== MYD88, Myeloid differentiation primary response protein MyD88 in Chlorocebus sabaeus ==

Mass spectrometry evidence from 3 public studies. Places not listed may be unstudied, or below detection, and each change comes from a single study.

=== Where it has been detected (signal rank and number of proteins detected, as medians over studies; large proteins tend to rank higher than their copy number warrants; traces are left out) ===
  Vero E6 cells (Chlorocebus sabaeus with Severe acute respiratory syndrome coronavirus 2)	rank 1900 of 5200 (2 studies, 1700 to 2200)
  COS-7 cells	rank 2700 of 7900 (1 study)
  Vero E6 cells	rank 2200 of 5100 (2 studies)